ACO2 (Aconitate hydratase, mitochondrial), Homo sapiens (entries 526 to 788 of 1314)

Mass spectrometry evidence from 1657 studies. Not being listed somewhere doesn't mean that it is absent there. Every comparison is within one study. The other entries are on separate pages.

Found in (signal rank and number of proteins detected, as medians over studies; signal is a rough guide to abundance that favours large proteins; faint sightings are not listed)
meningioma — no. 280 of 1600 (2 studies, 170 to 380)
HCCLM3 cells — no. 530 of 5800 (1 study)
HSC-6 cells — no. 400 of 3200 (1 study)
HFFF-TERT fibroblasts — no. 580 of 6900 (2 studies, 470 to 680)
EBC-1 cells — no. 490 of 5000 (2 studies, 440 to 540)
MV4-11 cells — no. 560 of 6300 (6 studies, 210 to 1200)
epithelium overlying fibroblastic foci — no. 350 of 2500 (1 study)
low-density neutrophils — no. 400 of 3200 (1 study)
SW48 cells — no. 410 of 3400 (1 study)
neural stem cells — no. 640 of 8400 (2 studies, 580 to 700)
melanoma — no. 600 of 7300 (3 studies, 300 to 800)
H226 cells — no. 400 of 3100 (1 study)
AsPC-1 cells — no. 450 of 4000 (3 studies, 430 to 510)
breast — no. 340 of 2300 (6 studies, 170 to 760)
A1847 cells — no. 470 of 4400 (1 study)
MOLT-16 cells — no. 420 of 3400 (1 study)
blood platelets — no. 360 of 2600 (4 studies, 340 to 520)
MOLT-4 cells — no. 540 of 5600 (2 studies, 460 to 620)
BeWo b30 cells — no. 460 of 4000 (1 study)
MOLM-13 cells — no. 500 of 4800 (4 studies, 300 to 820)
HEK293T cells — no. 500 of 4700 (50 studies, middle half 400 to 780)
pancreatic tumor stroma — no. 320 of 1900 (1 study)
HFFF-TERT fibroblasts (Homo sapiens with Vaccinia virus) — no. 600 of 6900 (2 studies, 490 to 720)
CD4+ CAR-T cells — no. 520 of 5100 (1 study)
coronary artery — no. 220 of 880 (1 study)
seminal vesicle — no. 310 of 1800 (1 study)
H441 cells — no. 630 of 7600 (3 studies, 620 to 820)
iPSC-derived podocytes — no. 430 of 3400 (1 study)
HepG2 cells — no. 570 of 6000 (20 studies, middle half 250 to 680)
Huh-7 Lunet cells — no. 380 of 2700 (1 study)
SNU-423 cells — no. 600 of 6600 (1 study)
JJN-3 cells — no. 680 of 8400 (1 study)
endothelial cells — no. 380 of 2700 (2 studies, 330 to 430)
induced pluripotent stem cells — no. 610 of 7000 (20 studies, middle half 470 to 820)
mesangial cells — no. 610 of 6800 (1 study)
NCI-H1568 cells — no. 620 of 7200 (1 study)
2102Ep cells — no. 420 of 3200 (1 study)
A549-ACE2 cells — no. 560 of 5700 (3 studies, 520 to 1200)
iPS cells — no. 430 of 3400 (5 studies, 280 to 960)
UT-7 cells — no. 570 of 5900 (1 study)
intestine — no. 370 of 2400 (2 studies, 270 to 460)
A-498 cells — no. 550 of 5300 (2 studies, 280 to 830)
colon organoids — no. 440 of 3300 (3 studies, 120 to 620)
1BR3-hTERT cells — no. 650 of 7400 (1 study)
brain microvascular endothelial cells — no. 530 of 4900 (5 studies, 380 to 610)
SCC-25 cells — no. 440 of 3300 (1 study)
PEO1 cells — no. 610 of 6300 (1 study)
distal colon — no. 300 of 1600 (1 study)
myotubes — no. 390 of 2500 (3 studies, 270 to 610)
hCMEC/D3 cells — no. 570 of 5500 (2 studies, 520 to 620)
dental pulp stem cells — no. 510 of 4400 (1 study)
LOUCY cells — no. 470 of 3600 (1 study)
dermal lymphatic endothelial cells — no. 530 of 4600 (1 study)
MIA PaCa-2 cells — no. 550 of 5100 (13 studies, middle half 330 to 760)
trophectoderm stem cells — no. 430 of 3000 (1 study)
cortical neurons — no. 360 of 2200 (1 study)
trophoblast stem cells — no. 560 of 5200 (2 studies, 210 to 920)
RKO cells — no. 590 of 5600 (8 studies, middle half 490 to 750)
H460 cells — no. 540 of 4800 (2 studies, 360 to 720)
podocytes — no. 410 of 2700 (2 studies, 360 to 460)
Burkitt lymphoma tumor — no. 550 of 4900 (1 study)
SK-MEL-239 cells — no. 540 of 4700 (1 study)
mesenchymal stem cells — no. 550 of 4800 (4 studies, 480 to 780)
PSN1 cells — no. 750 of 8900 (1 study)
ventricular zone — no. 400 of 2600 (1 study)
urinary bladder — no. 440 of 3100 (2 studies, 420 to 460)
SW1463 cells — no. 740 of 8600 (1 study)
1321N1 cells — no. 840 of 11000 (1 study)
A549-ACE2 cells (Homo sapiens with Severe acute respiratory syndrome coronavirus 2) — no. 610 of 5700 (3 studies, 540 to 1200)
NCI-H2030 cells — no. 600 of 5600 (2 studies, 450 to 760)
hTERT-BJ-5ta fibroblasts — no. 390 of 2300 (1 study)
jejunal enteroids — no. 670 of 6700 (1 study)
LS174T cells — no. 560 of 4700 (2 studies)
WI-38 cells — no. 410 of 2500 (1 study)
OVSAHO cells — no. 580 of 5000 (1 study)
neural progenitor cells — no. 620 of 5700 (5 studies, 500 to 1200)
HEK293 cells — no. 600 of 5400 (53 studies, middle half 410 to 760)
metastatic tumor — no. 370 of 2100 (1 study)
infrarenal aorta — no. 400 of 2300 (1 study)
T-REx-293 cells — no. 700 of 7100 (2 studies, 690 to 700)
RCC4 cells — no. 660 of 6300 (1 study)
cartilage chondrocytes — no. 470 of 3100 (1 study)
ALL-SIL cells — no. 480 of 3300 (1 study)
CD8+ CAR-T cells — no. 670 of 6400 (1 study)
H9 embryonic stem cells — no. 570 of 4600 (1 study)
H4 neuroglioma cells — no. 500 of 3500 (1 study)
MDA-MB-231 cells — no. 550 of 4200 (39 studies, middle half 340 to 780)
spinal cord — no. 250 of 820 (1 study)
PL45 cells — no. 430 of 2500 (1 study)
SW620 cells — no. 610 of 5000 (6 studies, 420 to 1100)
SK-N-SH cells — no. 500 of 3300 (1 study)
epidermal keratinocytes — no. 470 of 2900 (3 studies, 170 to 490)
dermal interstitial fluid — no. 310 of 1300 (1 study)
A549 cells (Homo sapiens with Influenza A virus) — no. 740 of 7100 (4 studies, 540 to 1100)
amniotic fluid cells — no. 460 of 2700 (1 study)
HUVEC-CS cells — no. 680 of 5900 (1 study)
SNU-387 cells — no. 700 of 6300 (2 studies, 490 to 910)
endothelial colony forming cells — no. 800 of 8300 (1 study)
DAOY cells — no. 680 of 5900 (2 studies, 330 to 1000)
HCC1937 cells — no. 570 of 4100 (1 study)
HEK293A cells — no. 590 of 4400 (1 study)
pelvis — no. 660 of 5400 (1 study)
fibroblasts — no. 670 of 5700 (6 studies, 270 to 1000)
THP-1 cells (Homo sapiens with Mycobacterium marinum) — no. 490 of 3100 (1 study)
JHOC-5 cells — no. 740 of 6900 (2 studies, 670 to 810)
MFM223 and MDA-MB-231 cells — no. 740 of 6900 (1 study)
neural stem cell spheroids — no. 460 of 2600 (1 study)
diffuse intrinsic pontine glioma cells — no. 460 of 2600 (1 study)
trigeminal ganglion — no. 430 of 2300 (1 study)
BT-20 cells — no. 700 of 6000 (2 studies, 470 to 930)
SU-DIPGXIII cells — no. 460 of 2600 (1 study)
pancreatic stellate cells — no. 460 of 2600 (2 studies, 390 to 530)
CuFi-5 cells — no. 550 of 3700 (1 study)
lung airway cells — no. 350 of 1500 (1 study)
RPTEC/TERT1 cells — no. 520 of 3300 (2 studies, 480 to 570)
KURAMOCHI cells — no. 650 of 5100 (1 study)
HD-MB03 cells — no. 600 of 4300 (2 studies, 590 to 610)
SK-OV-3 cells — no. 540 of 3400 (6 studies, 250 to 930)
HFF cells infected with parasites (Toxoplasma gondii with Homo sapiens) — no. 580 of 4000 (1 study)
LPS141 cells — no. 750 of 6600 (1 study)
dermal fibroblasts — no. 670 of 5300 (10 studies, middle half 570 to 970)
OSU-CLL cells — no. 270 of 840 (1 study)
HaCaT cells (Homo sapiens with Human alphaherpesvirus 1) — no. 700 of 5800 (1 study)
olfactory mucosa — no. 530 of 3300 (1 study)
NBL-S cells — no. 580 of 3900 (1 study)
OE33 cells — no. 630 of 4600 (2 studies, 550 to 710)
LX-2 cells — no. 800 of 7300 (2 studies, 610 to 980)
EA.hy926 cells — no. 830 of 7900 (2 studies, 560 to 1100)
Panc 10.05 cells — no. 690 of 5500 (1 study)
esophagus — no. 490 of 2800 (6 studies, 96 to 910)
C3A cells — no. 550 of 3400 (1 study)
limbal epithelial stem cells — no. 600 of 4100 (1 study)
amnion — no. 430 of 2100 (1 study)
NCI-H1975 cells — no. 700 of 5500 (2 studies, 350 to 1000)
OV81.2 cells — no. 800 of 7200 (1 study)
HPNE cells — no. 660 of 4900 (1 study)
ARPE-19 cells — no. 770 of 6600 (2 studies, 380 to 1200)
endometrial stromal cells — no. 340 of 1300 (1 study)
HPB-ALL cells — no. 540 of 3200 (1 study)
thrombus — no. 400 of 1800 (2 studies, 270 to 540)
SH-SY5Y cells — no. 810 of 7100 (15 studies, middle half 720 to 1000)
aortic valve — no. 600 of 3800 (1 study)
PEER cells — no. 560 of 3400 (1 study)
NCI-H838 cells — no. 540 of 3100 (1 study)
CaOV3 cells — no. 690 of 5000 (1 study)
frontal lobe — no. 530 of 3000 (1 study)
spleen — no. 560 of 3200 (1 study)
Panc-1 cells — no. 710 of 5300 (9 studies, middle half 500 to 860)
pelvis bone marrow — no. 720 of 5500 (1 study)
lymph node — no. 440 of 2000 (1 study)
vertebra — no. 740 of 5700 (1 study)
B-ALL cells — no. 420 of 1800 (1 study)
H1975 cells — no. 540 of 3000 (1 study)
embryoid bodies — no. 840 of 7200 (1 study)
NCH82 cells — no. 500 of 2600 (1 study)
DLD-1 cells — no. 610 of 3800 (9 studies, middle half 500 to 730)
JSQ-3 cells — no. 560 of 3300 (1 study)
CCRF-CEM cells — no. 600 of 3600 (1 study)
IGROV1 cells — no. 710 of 5200 (1 study)
SW480 cells — no. 800 of 6500 (9 studies, middle half 770 to 810)
LM2 cells — no. 860 of 7400 (1 study)
head and neck squamous cell carcinoma tumor — no. 960 of 9200 (1 study)
skin fibroblasts — no. 640 of 4100 (9 studies, middle half 330 to 780)
BT40 cells — no. 680 of 4600 (1 study)
SK-N-SH cells (Homo sapiens with Japanese encephalitis virus) — no. 570 of 3200 (1 study)
SK-N-SH cells (Homo sapiens with West Nile virus) — no. 570 of 3200 (1 study)
coronary artery smooth muscle cells — no. 610 of 3600 (2 studies, 560 to 650)
aortic endothelial cells — no. 790 of 6100 (2 studies, 390 to 1200)
Jurkat cells — no. 760 of 5600 (19 studies, middle half 520 to 920)
Caki-2 cells — no. 580 of 3300 (1 study)
THP-1 macrophages — no. 580 of 3200 (11 studies, middle half 440 to 670)
SK-HEP-1 cells — no. 610 of 3600 (1 study)
esophageal epithelium — no. 510 of 2500 (1 study)
triple-negative breast cancer cells — no. 490 of 2300 (1 study)
A549 cells (Homo sapiens with Influenza B virus) — no. 750 of 5300 (1 study)
kidney stone — no. 210 of 400 (1 study)
HT-1080 cells — no. 730 of 5000 (5 studies, 250 to 920)
RMG-1 cells — no. 520 of 2500 (1 study)
articular chondrocytes — no. 880 of 7200 (1 study)
RPE1 cells — no. 570 of 3000 (4 studies, 410 to 800)
bile duct — no. 550 of 2800 (2 studies, 530 to 560)
OECM-1 cells — no. 850 of 6700 (1 study)
breast lobules — no. 310 of 900 (1 study)
umbilical vein endothelial cells — no. 670 of 4100 (6 studies, 610 to 970)
A549 cells — no. 820 of 6200 (30 studies, middle half 600 to 990)
KGN cells — no. 670 of 4100 (3 studies, 250 to 1100)
carotid atherosclerotic plaque — no. 580 of 3000 (2 studies, 140 to 1000)
SW480 and SW620 cells — no. 640 of 3700 (1 study)
HaCaT cells — no. 530 of 2500 (9 studies, middle half 390 to 720)
SK-N-SH cells (Homo sapiens with Severe acute respiratory syndrome coronavirus 2) — no. 720 of 4600 (1 study)
PC-3 and PC-3M cells — no. 540 of 2600 (1 study)
KM12 cells — no. 780 of 5500 (2 studies, 320 to 1200)
carotid artery — no. 490 of 2200 (1 study)
MDA-MB-415 cells — no. 680 of 4000 (1 study)
A549 cells (Homo sapiens with Human adenovirus C serotype 5) — no. 800 of 5600 (1 study)
SEM cells — no. 970 of 8100 (1 study)
epidermis — no. 460 of 1900 (5 studies, 210 to 660)
upper respiratory tract swabs (Homo sapiens with Severe acute respiratory syndrome coronavirus 2) — no. 380 of 1200 (1 study)
LNCaP-abl cells — no. 470 of 1900 (1 study)
hematopoietic stem cells — no. 650 of 3500 (1 study)
NCI-H23 cells — no. 810 of 5400 (2 studies, 290 to 1300)
aortic smooth muscle cells — no. 800 of 5300 (1 study)
epidermis of skin equivalent — no. 660 of 3700 (1 study)
AC16 cells — no. 880 of 6500 (2 studies, 690 to 1100)
vertebral bone marrow — no. 300 of 760 (1 study)
meninges — no. 580 of 2800 (2 studies, 77 to 1100)
WPMY-1 cells — no. 610 of 3100 (1 study)
HPAF-II cells — no. 580 of 2700 (3 studies, 420 to 610)
coronary artery endothelial cells — no. 690 of 3900 (4 studies, 240 to 1100)
skin organoid epidermis — no. 940 of 7100 (1 study)
decidua — no. 490 of 1900 (1 study)
WM-266-4 cells — no. 560 of 2500 (1 study)
HEK293 Flp-In cells — no. 1100 of 8400 (1 study)
LM3 cells — no. 830 of 5300 (1 study)
HMEC-1 cells — no. 670 of 3300 (1 study)
myoblasts — no. 600 of 2700 (2 studies, 360 to 840)
NUGC cells — no. 550 of 2200 (1 study)
stem cell-derived islets — no. 800 of 4700 (1 study)
skeletal muscle organoids — no. 350 of 920 (1 study)
Patu-T cells — no. 610 of 2800 (1 study)
skull bone marrow — no. 770 of 4300 (1 study)
appendix — no. 530 of 2000 (1 study)
gingiva — no. 440 of 1400 (1 study)
Huh1 cells — no. 900 of 5900 (2 studies, 440 to 1400)
BJ-5ta cells — no. 940 of 6400 (1 study)
OVCAR-3 cells — no. 1000 of 7300 (3 studies, 460 to 1100)
liver endothelial cells — no. 1100 of 8400 (1 study)
A431 cells — no. 930 of 6200 (4 studies, 340 to 1600)
SUIT-2.028 cells — no. 500 of 1700 (1 study)
lung endothelial cells — no. 1100 of 8500 (1 study)
kidney endothelial cells — no. 1100 of 8500 (1 study)
A549 cells (Homo sapiens with Severe acute respiratory syndrome coronavirus 2) — no. 770 of 4100 (4 studies, 650 to 1100)
tear fluid and conjunctival cells — no. 400 of 1100 (1 study)
CFPAC-1 cells — no. 570 of 2200 (2 studies, 370 to 760)
CHME3 cells — no. 750 of 3800 (1 study)
Capan-2 cells — no. 600 of 2400 (3 studies, 420 to 620)
OVCAR-8 cells — no. 950 of 6000 (3 studies, 690 to 980)
cerebral thrombus — no. 280 of 530 (1 study)
rectal cancer — no. 770 of 4000 (1 study)
HPDE cells — no. 620 of 2500 (1 study)
NIH:OVCAR-3 cells — no. 860 of 4900 (1 study)
EGI-1 cells — no. 950 of 5800 (1 study)
HGEK-16 gingival keratinocytes — no. 690 of 3100 (1 study)
umbilical artery — no. 280 of 500 (1 study)
brain endothelial cells — no. 1200 of 8500 (1 study)
olfactory neuroepithelial cells — no. 680 of 2900 (1 study)
BLM cells — no. 1100 of 7700 (1 study)
mammary gland — no. 390 of 950 (1 study)
HGEK-16 gingival keratinocytes (Homo sapiens with Aggregatibacter aphrophilus with Aggregatibacter actinomycetemcomitans) — no. 740 of 3300 (1 study)
HCT116 cells — no. 920 of 5100 (34 studies, middle half 720 to 1100)
MelJuSo cells — no. 910 of 5000 (2 studies, 750 to 1100)
melanoma tumor — no. 670 of 2700 (1 study)
testicular peritubular cells — no. 650 of 2600 (2 studies, 550 to 760)
OCI cells — no. 690 of 2900 (1 study)
LN-229 cells — no. 700 of 2900 (1 study)
blood outgrowth endothelial cells — no. 1200 of 8300 (1 study)
HFF-1 cells — no. 910 of 4700 (4 studies, 350 to 1000)
PANC-1 and stellate cell co-culture — no. 620 of 2200 (1 study)
sural nerve — no. 400 of 920 (1 study)
SK-MEL-147 cells — no. 1200 of 8000 (1 study)
P12-ICHIKAWA cells — no. 770 of 3300 (1 study)
iPSC-derived skeletal muscle cells — no. 460 of 1200 (1 study)
HGEK-16 gingival keratinocytes (Homo sapiens with Aggregatibacter actinomycetemcomitans) — no. 770 of 3300 (1 study)